Title: Magnesium-chelatase subunit ChlI-2, chloroplastic (CHLI2) in Arabidopsis thaliana

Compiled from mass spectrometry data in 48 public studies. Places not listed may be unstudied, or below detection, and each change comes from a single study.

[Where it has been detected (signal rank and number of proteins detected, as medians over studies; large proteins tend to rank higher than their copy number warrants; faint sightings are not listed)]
* seedling (Arabidopsis thaliana with Actinacidiphila cocklensis)  no. 340 of 2400 (1 study)
* seedling (Arabidopsis thaliana with Actinacidiphila bryophytorum)  no. 380 of 2400 (1 study)
* rosette  no. 850 of 3100 (4 studies, 780 to 950)
* seedling  no. 1100 of 3800 (18 studies, middle half 750 to 1400)
* leaf  no. 980 of 2800 (11 studies, middle half 690 to 1300)
* seed  no. 960 of 1400 (1 study)
* shoot  no. 1700 of 4100 (6 studies, 340 to 2900)
* whole plant  no. 2000 of 4600 (5 studies, 660 to 3000)
* mature pollen  no. 2200 of 3700 (1 study)
* leaf epidermis  no. 2200 of 3700 (1 study)
* leaf epidermis (Arabidopsis thaliana with Fusarium graminearum)  no. 2200 of 3600 (1 study)

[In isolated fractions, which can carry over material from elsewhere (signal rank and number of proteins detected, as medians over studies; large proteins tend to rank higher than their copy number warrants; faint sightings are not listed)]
* seedling, heat-stable proteome  no. 200 of 650 (1 study)

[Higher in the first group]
* cold (5 °C, 7 days) at low light vs 20 °C at standard light, both with dexamethasone [leaves of hydroponically grown Arabidopsis thaliana plants carrying dexamethasone-inducible Agrobacterium ipt (DEX:IPT)]: 2.4x
* imbibed (48 h) vs after-ripened seeds, monosomal fraction [seeds of Arabidopsis thaliana accession Col-0]: quantified only in Col IM mono (n=3)
* 8 h white light vs 0 h (etiolated) [whole seedlings of Arabidopsis thaliana Col-0 grown 3 days in the dark]: 1.7x (n=3)
* 12 h white light vs 0 h (etiolated) [whole seedlings of Arabidopsis thaliana Col-0 grown 3 days in the dark]: 1.9x (n=3)
* 24 h white light vs 0 h (etiolated) [whole seedlings of Arabidopsis thaliana Col-0 grown 3 days in the dark]: 3.5x (n=3)
* 48 h white light vs 0 h (etiolated) [whole seedlings of Arabidopsis thaliana Col-0 grown 3 days in the dark]: 4.5x (n=3); this study has 2 more such comparisons

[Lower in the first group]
* iron deficiency vs control [rosette leaves of hydroponically grown Arabidopsis thaliana Col-0 plants]: 1.7x (n=4)
* simultaneous copper and iron deficiency vs control [rosette leaves of hydroponically grown Arabidopsis thaliana Col-0 plants]: 1.7x (n=4)
* lincomycin vs untreated, in Col-0 [6-day-old Arabidopsis thaliana Col-0 seedlings]: 3.9x (n=3)
* lincomycin vs untreated, in gun1-102 mutant [6-day-old Arabidopsis thaliana gun1-102 mutant seedlings]: 4.4x (n=3)
* var1-1 mutant vs wild type, under cold stress at 12 °C [whole Arabidopsis thaliana plants]: 2.5x (n=3)
* nitrogen starvation vs control with nitrogen [Arabidopsis thaliana Col-0 plants]: 14x (n=4)
* carbon starvation vs control with carbon, in atg5 knockout [Arabidopsis thaliana plants]: 8.1x (n=4)
* nitrogen starvation vs control with nitrogen, in atg5 knockout [Arabidopsis thaliana plants]: 4.3x (n=4)
* carbon starvation vs control with carbon, in atg7 knockout [Arabidopsis thaliana plants]: 8.3x (n=4); this study has 3 more such comparisons